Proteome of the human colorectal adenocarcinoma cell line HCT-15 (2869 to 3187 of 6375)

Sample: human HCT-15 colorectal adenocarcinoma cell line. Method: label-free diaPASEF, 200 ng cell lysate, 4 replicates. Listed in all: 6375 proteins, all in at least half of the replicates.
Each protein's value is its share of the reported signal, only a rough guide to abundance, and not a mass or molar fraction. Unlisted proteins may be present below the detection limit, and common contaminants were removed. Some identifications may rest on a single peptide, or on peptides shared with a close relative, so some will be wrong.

WDR36 (WD repeat-containing protein 36): 29 ppm; TMA16 (Translation machinery-associated protein 16): 29 ppm; EFNB2 (Ephrin-B2): 29 ppm; PRKAR1A (cAMP-dependent protein kinase type I-alpha regulatory subunit): 29 ppm; GGT1 (Glutathione hydrolase 1 proenzyme): 29 ppm; LIMCH1 (LIM and calponin homology domains-containing protein 1): 29 ppm; STAT1 (Signal transducer and activator of transcription 1-alpha/beta): 29 ppm; PLSCR3 (Phospholipid scramblase 3): 29 ppm; COX6C (Cytochrome c oxidase subunit 6C): 29 ppm; GDA (Guanine deaminase): 29 ppm; FAM118B (Protein FAM118B): 29 ppm; MRPS35 (Small ribosomal subunit protein mS35): 29 ppm; TMEM222 (Transmembrane protein 222): 29 ppm.
SHROOM2 (Protein Shroom2): 29 ppm; MRPL34 (Large ribosomal subunit protein bL34m): 29 ppm; PYGL (Glycogen phosphorylase, liver form): 29 ppm; POLR2H (DNA-directed RNA polymerases I, II, and III subunit RPABC3): 29 ppm; ZSCAN26 (Zinc finger and SCAN domain-containing protein 26): 29 ppm; BNIP1 (Vesicle transport protein SEC20): 29 ppm; MRPL1 (Large ribosomal subunit protein uL1m): 29 ppm; TSFM (Elongation factor Ts, mitochondrial): 29 ppm; OBI1 (ORC ubiquitin ligase 1): 29 ppm; SIRT1 (NAD-dependent protein deacetylase sirtuin-1): 29 ppm; SUMO3 (Small ubiquitin-related modifier 3): 29 ppm; PNP (Purine nucleoside phosphorylase): 29 ppm; MAP1B (Microtubule-associated protein 1B): 29 ppm.
ENDOG (Endonuclease G, mitochondrial): 29 ppm; ATRIP (ATR-interacting protein): 29 ppm; INO80C (INO80 complex subunit C): 29 ppm; RAB2A (Ras-related protein Rab-2A): 29 ppm; CENPS (Centromere protein S): 29 ppm; SNX9 (Sorting nexin-9): 28 ppm; CRTC1 (CREB-regulated transcription coactivator 1): 28 ppm; MNX1 (Motor neuron and pancreas homeobox protein 1): 28 ppm; MCM2 (DNA replication licensing factor MCM2): 28 ppm; SND1 (Staphylococcal nuclease domain-containing protein 1): 28 ppm; PRCP (Lysosomal Pro-X carboxypeptidase): 28 ppm; KPNA6 (Importin subunit alpha-7): 28 ppm; DCTN1 (Dynactin subunit 1): 28 ppm.
RTN4R (Reticulon-4 receptor): 28 ppm; MRPL11 (Large ribosomal subunit protein uL11m): 28 ppm; ATRX (Transcriptional regulator ATRX): 28 ppm; CYREN (Cell cycle regulator of non-homologous end joining): 28 ppm; ARSB (Arylsulfatase B): 28 ppm; DPYSL3 (Dihydropyrimidinase-related protein 3): 28 ppm; ACBD3 (Golgi resident protein GCP60): 28 ppm; CDK2 (Cyclin-dependent kinase 2): 28 ppm; MRPL22 (Large ribosomal subunit protein uL22m): 28 ppm; ERF (ETS domain-containing transcription factor ERF): 28 ppm; ACTL6A (Actin-like protein 6A): 28 ppm; KLF16 (Krueppel-like factor 16): 28 ppm; SLC12A2 (Solute carrier family 12 member 2): 28 ppm.
WASL (Actin nucleation-promoting factor WASL): 28 ppm; B4GALNT3 (Beta-1,4-N-acetylgalactosaminyltransferase 3): 28 ppm; VASN (Vasorin): 28 ppm; TOB1 (Protein Tob1): 28 ppm; KANK2 (KN motif and ankyrin repeat domain-containing protein 2): 28 ppm; GNA13 (Guanine nucleotide-binding protein subunit alpha-13): 28 ppm; PTPN23 (Tyrosine-protein phosphatase non-receptor type 23): 28 ppm; DNM2 (Dynamin-2): 28 ppm; FAHD1 (Oxaloacetate tautomerase FAHD1, mitochondrial): 28 ppm; UBE2O ((E3-independent) E2 ubiquitin-conjugating enzyme): 28 ppm; MAGED2 (Melanoma-associated antigen D2): 28 ppm; GOLPH3L (Golgi phosphoprotein 3-like): 28 ppm; NDUFA12 (NADH dehydrogenase [ubiquinone] 1 alpha subcomplex subunit 12): 28 ppm.
ARMC6 (Armadillo repeat-containing protein 6): 28 ppm; ABCC1 (Multidrug resistance-associated protein 1): 28 ppm; PKN2 (Serine/threonine-protein kinase N2): 28 ppm; POTEI (POTE ankyrin domain family member I): 28 ppm; GTF3C3 (General transcription factor 3C polypeptide 3): 28 ppm; VRK1 (Serine/threonine-protein kinase VRK1): 28 ppm; PLOD3 (Multifunctional procollagen lysine hydroxylase and glycosyltransferase LH3): 28 ppm; SPG11 (Spatacsin): 28 ppm; ZNHIT2 (Zinc finger HIT domain-containing protein 2): 28 ppm; MRPL4 (Large ribosomal subunit protein uL4m): 28 ppm; TMEM106B (Transmembrane protein 106B): 28 ppm; SCD (Stearoyl-CoA desaturase): 28 ppm; CARD19 (Caspase recruitment domain-containing protein 19): 28 ppm.
ELP5 (Elongator complex protein 5): 28 ppm; NFKBIA (NF-kappa-B inhibitor alpha): 28 ppm; MYH10 (Myosin-10): 28 ppm; PSTPIP2 (Proline-serine-threonine phosphatase-interacting protein 2): 28 ppm; SIRT3 (NAD-dependent protein deacetylase sirtuin-3, mitochondrial): 28 ppm; GNL3 (Guanine nucleotide-binding protein-like 3): 28 ppm; KIRREL1 (Kin of IRRE-like protein 1): 28 ppm; SLC25A24 (Mitochondrial adenyl nucleotide antiporter SLC25A24): 28 ppm; NPLOC4 (Nuclear protein localization protein 4 homolog): 28 ppm; MUC13 (Mucin-13): 28 ppm; PFN2 (Profilin-2): 28 ppm; ARL15 (ADP-ribosylation factor-like protein 15): 28 ppm; GALT (Galactose-1-phosphate uridylyltransferase): 28 ppm.
SEC23IP (SEC23-interacting protein): 28 ppm; HEATR1 (HEAT repeat-containing protein 1): 27 ppm; MYO9B (Unconventional myosin-IXb): 27 ppm; PTP4A1 (Protein tyrosine phosphatase type IVA 1): 27 ppm; GEMIN5 (Gem-associated protein 5): 27 ppm; SLC4A2 (Anion exchange protein 2): 27 ppm; ITM2B (Integral membrane protein 2B): 27 ppm; SARS2 (Serine--tRNA ligase, mitochondrial): 27 ppm; PPP1R13L (RelA-associated inhibitor): 27 ppm; MAP2 (Microtubule-associated protein 2): 27 ppm; OGA (Protein O-GlcNAcase): 27 ppm; ADK (Adenosine kinase): 27 ppm; SRC (Proto-oncogene tyrosine-protein kinase Src): 27 ppm.
CAPN1 (Calpain-1 catalytic subunit): 27 ppm; HOMER3 (Homer protein homolog 3): 27 ppm; RGS19 (Regulator of G-protein signaling 19): 27 ppm; ZNF440 (Zinc finger protein 440): 27 ppm; ACO2 (Aconitate hydratase, mitochondrial): 27 ppm; MRPL37 (Large ribosomal subunit protein mL37): 27 ppm; YY1 (Transcriptional repressor protein YY1): 27 ppm; SDHAF4 (Succinate dehydrogenase assembly factor 4, mitochondrial): 27 ppm; CHMP4A (Charged multivesicular body protein 4a): 27 ppm; POLR3D (DNA-directed RNA polymerase III subunit RPC4): 27 ppm; TXNL4B (Thioredoxin-like protein 4B): 27 ppm; PBK (Lymphokine-activated killer T-cell-originated protein kinase): 27 ppm; UBA3 (NEDD8-activating enzyme E1 catalytic subunit): 27 ppm.
PRKDC (DNA-dependent protein kinase catalytic subunit): 27 ppm; TCF3 (Transcription factor E2-alpha): 27 ppm; HMBS (Porphobilinogen deaminase): 27 ppm; TTC33 (Tetratricopeptide repeat protein 33): 27 ppm; ESYT1 (Extended synaptotagmin-1): 27 ppm; PABIR1 (PPP2R1A-PPP2R2A-interacting phosphatase regulator 1): 27 ppm; ENTR1 (Endosome-associated-trafficking regulator 1): 27 ppm; AP2B1 (AP-2 complex subunit beta): 27 ppm; FARSB (Phenylalanine--tRNA ligase beta subunit): 27 ppm; HLA-E (HLA class I histocompatibility antigen, alpha chain E): 27 ppm; ATPAF1 (ATP synthase mitochondrial F1 complex assembly factor 1): 27 ppm; FNBP1 (Formin-binding protein 1): 27 ppm; SSRP1 (FACT complex subunit SSRP1): 27 ppm.
RTN3 (Reticulon-3): 27 ppm; MET (Hepatocyte growth factor receptor): 27 ppm; RANBP10 (Ran-binding protein 10): 27 ppm; ATP5MF (ATP synthase F(0) complex subunit f, mitochondrial): 27 ppm; BRMS1 (Breast cancer metastasis-suppressor 1): 27 ppm; TCF25 (Ribosome quality control complex subunit TCF25): 27 ppm; GIT1 (ARF GTPase-activating protein GIT1): 27 ppm; VAV3 (Vav guanine nucleotide exchange factor 3): 27 ppm; NELFA (Negative elongation factor A): 27 ppm; STRN4 (Striatin-4): 27 ppm; RNF223 (RING finger protein 223): 27 ppm; ARID1B (AT-rich interactive domain-containing protein 1B): 27 ppm; FAF2 (FAS-associated factor 2): 26 ppm.
RBMS1 (RNA-binding motif, single-stranded-interacting protein 1): 26 ppm; ILK (Scaffold protein ILK): 26 ppm; CROCC (Rootletin): 26 ppm; USP14 (Ubiquitin carboxyl-terminal hydrolase 14): 26 ppm; DNAJC3 (DnaJ homolog subfamily C member 3): 26 ppm; AGFG2 (Arf-GAP domain and FG repeat-containing protein 2): 26 ppm; PMPCB (Mitochondrial-processing peptidase subunit beta): 26 ppm; ZNF622 (Cytoplasmic 60S subunit biogenesis factor ZNF622): 26 ppm; CTPS1 (CTP synthase 1): 26 ppm; PPP6R3 (Serine/threonine-protein phosphatase 6 regulatory subunit 3): 26 ppm; QDPR (Dihydropteridine reductase): 26 ppm; ZNF148 (Zinc finger protein 148): 26 ppm; ACAD9 (Complex I assembly factor ACAD9, mitochondrial): 26 ppm.
ATP6V0A1 (V-type proton ATPase 116 kDa subunit a 1): 26 ppm; PCYT2 (Ethanolamine-phosphate cytidylyltransferase): 26 ppm; RAB5B (Ras-related protein Rab-5B): 26 ppm; CHAF1A (Chromatin assembly factor 1 subunit A): 26 ppm; MRPL28 (Large ribosomal subunit protein bL28m): 26 ppm; EURL (Protein EURL homolog): 26 ppm; DHRS11 (Dehydrogenase/reductase SDR family member 11): 26 ppm; STEAP3 (Metalloreductase STEAP3): 26 ppm; CNPY4 (Protein canopy homolog 4): 26 ppm; ARPC4 (Actin-related protein 2/3 complex subunit 4): 26 ppm; MTX1 (Metaxin-1): 26 ppm; RELCH (RAB11-binding protein RELCH): 26 ppm; RAB21 (Ras-related protein Rab-21): 26 ppm.
FZD6 (Frizzled-6): 26 ppm; AEBP2 (Zinc finger protein AEBP2): 26 ppm; PDXK (Pyridoxal kinase): 26 ppm; DDX19A (ATP-dependent RNA helicase DDX19A): 26 ppm; PEPD (Xaa-Pro dipeptidase): 26 ppm; TCF20 (Transcription factor 20): 26 ppm; HEXA (Beta-hexosaminidase subunit alpha): 26 ppm; E2F3 (Transcription factor E2F3): 26 ppm; CHMP7 (Charged multivesicular body protein 7): 26 ppm; PSEN1 (Presenilin-1): 26 ppm; SCAF4 (SR-related and CTD-associated factor 4): 26 ppm; IFT74 (Intraflagellar transport protein 74 homolog): 26 ppm; RPS6KB1 (Ribosomal protein S6 kinase beta-1): 26 ppm.
HERPUD1 (Homocysteine-responsive endoplasmic reticulum-resident ubiquitin-like domain member 1 protein): 26 ppm; YTHDF3 (YTH domain-containing family protein 3): 26 ppm; DTD1 (D-aminoacyl-tRNA deacylase 1): 26 ppm; MAML1 (Mastermind-like protein 1): 26 ppm; SLC7A6OS (Probable RNA polymerase II nuclear localization protein SLC7A6OS): 26 ppm; FHIT (Bis(5'-adenosyl)-triphosphatase): 26 ppm; PCYOX1 (Prenylcysteine oxidase 1): 26 ppm; NDC80 (Kinetochore protein NDC80 homolog): 26 ppm; FOXC1 (Forkhead box protein C1): 26 ppm; ATP6AP2 (Renin receptor): 26 ppm; B4GALT1 (Beta-1,4-galactosyltransferase 1): 26 ppm; DDX23 (Probable ATP-dependent RNA helicase DDX23): 26 ppm; SCAF8 (SR-related and CTD-associated factor 8): 26 ppm.
POLDIP2 (Polymerase delta-interacting protein 2): 26 ppm; BUD13 (BUD13 homolog): 26 ppm; FSTL1 (Follistatin-related protein 1): 26 ppm; SRP72 (Signal recognition particle subunit SRP72): 26 ppm; S100A9 (Protein S100-A9): 26 ppm; CEP20 (Centrosomal protein 20): 26 ppm; CCDC88C (Protein Daple): 26 ppm; ZDHHC20 (Palmitoyltransferase ZDHHC20): 26 ppm; FYN (Tyrosine-protein kinase Fyn): 26 ppm; ARHGAP18 (Rho GTPase-activating protein 18): 26 ppm; UTP14A (U3 small nucleolar RNA-associated protein 14 homolog A): 26 ppm; SAMM50 (Sorting and assembly machinery component 50 homolog): 26 ppm; FAM241A (Uncharacterized protein FAM241A): 26 ppm.
TCF12 (Transcription factor 12): 26 ppm; ATF1 (Cyclic AMP-dependent transcription factor ATF-1): 26 ppm; MED26 (Mediator of RNA polymerase II transcription subunit 26): 26 ppm; PSPH (Phosphoserine phosphatase): 26 ppm; GNPTAB (N-acetylglucosamine-1-phosphotransferase subunits alpha/beta): 26 ppm; KLK6 (Kallikrein-6): 26 ppm; MRPS25 (Small ribosomal subunit protein mS25): 25 ppm; SIX5 (Homeobox protein SIX5): 25 ppm; CAMK2N1 (Calcium/calmodulin-dependent protein kinase II inhibitor 1): 25 ppm; ENPP1 (Ectonucleotide pyrophosphatase/phosphodiesterase family member 1): 25 ppm; LYZ (Lysozyme C): 25 ppm; GSE1 (Genetic suppressor element 1): 25 ppm; NOL8 (Nucleolar protein 8): 25 ppm.
FOXP4 (Forkhead box protein P4): 25 ppm; RBBP9 (Serine hydrolase RBBP9): 25 ppm; MMTAG2 (Multiple myeloma tumor-associated protein 2): 25 ppm; KIAA1671 (Uncharacterized protein KIAA1671): 25 ppm; WASHC2C (WASH complex subunit 2C): 25 ppm; EDC4 (Enhancer of mRNA-decapping protein 4): 25 ppm; THTPA (Thiamine-triphosphatase): 25 ppm; MSH6 (DNA mismatch repair protein Msh6): 25 ppm; SHC1 (SHC-transforming protein 1): 25 ppm; BCL2L2 (Bcl-2-like protein 2): 25 ppm; MAFG (Transcription factor MafG): 25 ppm; EVPL (Envoplakin): 25 ppm; TPP2 (Tripeptidyl-peptidase 2): 25 ppm.
STK3 (Serine/threonine-protein kinase 3): 25 ppm; NXN (Nucleoredoxin): 25 ppm; ZFR (Zinc finger RNA-binding protein): 25 ppm; LYPD3 (Ly6/PLAUR domain-containing protein 3): 25 ppm; EPS8L1 (Epidermal growth factor receptor kinase substrate 8-like protein 1): 25 ppm; MCTS1 (Malignant T-cell-amplified sequence 1): 25 ppm; TACSTD2 (Tumor-associated calcium signal transducer 2): 25 ppm; ATG9A (Autophagy-related protein 9A): 25 ppm; RAP1BL/RAP1B (Ras-related protein Rap-1b-like protein): 25 ppm; GGT7 (Glutathione hydrolase 7): 25 ppm; ABCF2 (ATP-binding cassette sub-family F member 2): 25 ppm; MRPL16 (Large ribosomal subunit protein uL16m): 25 ppm; DAXX (Death domain-associated protein 6): 25 ppm.
NABP1/NABP2 (SOSS complex subunit B2): 25 ppm; CYBRD1 (Plasma membrane ascorbate-dependent reductase CYBRD1): 25 ppm; FAM174A (Membrane protein FAM174A): 25 ppm; PPFIA1 (Liprin-alpha-1): 25 ppm; GNPTG (N-acetylglucosamine-1-phosphotransferase subunit gamma): 25 ppm; SPAG5 (Sperm-associated antigen 5): 25 ppm; FBRSL1 (Fibrosin-1-like protein): 25 ppm; TRAPPC6A (Trafficking protein particle complex subunit 6A): 25 ppm; ICOSLG (ICOS ligand): 25 ppm; PDCD2L (Programmed cell death protein 2-like): 25 ppm; NSMCE4A (Non-structural maintenance of chromosomes element 4 homolog A): 25 ppm; NFKB2 (Nuclear factor NF-kappa-B p100 subunit): 25 ppm; VPS26A (Vacuolar protein sorting-associated protein 26A): 25 ppm.
SNX11 (Sorting nexin-11): 25 ppm; MPLKIP (M-phase-specific PLK1-interacting protein): 25 ppm; STRBP (Spermatid perinuclear RNA-binding protein): 25 ppm; GNAI2 (Guanine nucleotide-binding protein G(i) subunit alpha-2): 25 ppm; MRPL24 (Large ribosomal subunit protein uL24m): 25 ppm; AMPD3 (AMP deaminase 3): 25 ppm; CC2D1A (Coiled-coil and C2 domain-containing protein 1A): 25 ppm; UQCR10 (Cytochrome b-c1 complex subunit 9): 25 ppm; LUZP1 (Leucine zipper protein 1): 25 ppm; OXA1L (Mitochondrial inner membrane protein OXA1L): 25 ppm; XRCC1 (DNA repair protein XRCC1): 25 ppm; NPEPPS (Puromycin-sensitive aminopeptidase): 25 ppm; CLCC1 (Chloride channel CLIC-like protein 1): 25 ppm.
MAP1A (Microtubule-associated protein 1A): 25 ppm; ZNF235 (Zinc finger protein 235): 25 ppm; POLD1 (DNA polymerase delta catalytic subunit): 25 ppm; TAF4 (Transcription initiation factor TFIID subunit 4): 25 ppm; EXOSC8 (Exosome complex component RRP43): 25 ppm; COPS7B (COP9 signalosome complex subunit 7b): 25 ppm; MRPS2 (Small ribosomal subunit protein uS2m): 25 ppm; PRPF8 (Pre-mRNA-processing-splicing factor 8): 25 ppm; PPP2R2A (Serine/threonine-protein phosphatase 2A 55 kDa regulatory subunit B alpha isoform): 24 ppm; PGM2 (Phosphopentomutase): 24 ppm; RASSF7 (Ras association domain-containing protein 7): 24 ppm; ARFGAP2 (ADP-ribosylation factor GTPase-activating protein 2): 24 ppm; SASH1 (SAM and SH3 domain-containing protein 1): 24 ppm.
TMEM184C (Transmembrane protein 184C): 24 ppm; SRP68 (Signal recognition particle subunit SRP68): 24 ppm; AKAP13 (A-kinase anchor protein 13): 24 ppm; PTK2 (Focal adhesion kinase 1): 24 ppm; PRPF3 (U4/U6 small nuclear ribonucleoprotein Prp3): 24 ppm; AFF4 (AF4/FMR2 family member 4): 24 ppm; SIVA1 (Apoptosis regulatory protein Siva): 24 ppm; MGRN1 (E3 ubiquitin-protein ligase MGRN1): 24 ppm; ALDH3A2 (Aldehyde dehydrogenase family 3 member A2): 24 ppm; PMPCA (Mitochondrial-processing peptidase subunit alpha): 24 ppm; NCOA2 (Nuclear receptor coactivator 2): 24 ppm; STX2 (Syntaxin-2): 24 ppm; DNMT1 (DNA (cytosine-5)-methyltransferase 1): 24 ppm.
RXRB (Retinoic acid receptor RXR-beta): 24 ppm; UMPS (Uridine 5'-monophosphate synthase): 24 ppm; TRIM33 (E3 ubiquitin-protein ligase TRIM33): 24 ppm; YTHDC1 (YTH domain-containing protein 1): 24 ppm; NRXN2 (Neurexin-2-beta): 24 ppm; MTIF3 (Translation initiation factor IF-3, mitochondrial): 24 ppm; SEMA4B (Semaphorin-4B): 24 ppm; BORA (Protein aurora borealis): 24 ppm; CCSAP (Centriole, cilia and spindle-associated protein): 24 ppm; MSRA (Mitochondrial peptide methionine sulfoxide reductase): 24 ppm; CRTC3 (CREB-regulated transcription coactivator 3): 24 ppm; RAB3D (Ras-related protein Rab-3D): 24 ppm; DLG1 (Disks large homolog 1): 24 ppm.
ZNRF1 (E3 ubiquitin-protein ligase ZNRF1): 24 ppm; PRMT1 (Protein arginine N-methyltransferase 1): 24 ppm; UTP25 (U3 small nucleolar RNA-associated protein 25 homolog): 24 ppm; DDX1 (ATP-dependent RNA helicase DDX1): 24 ppm; COPB2 (Coatomer subunit beta'): 24 ppm; CIAO1 (Probable cytosolic iron-sulfur protein assembly protein CIAO1): 24 ppm; IARS1 (Isoleucine--tRNA ligase, cytoplasmic): 24 ppm.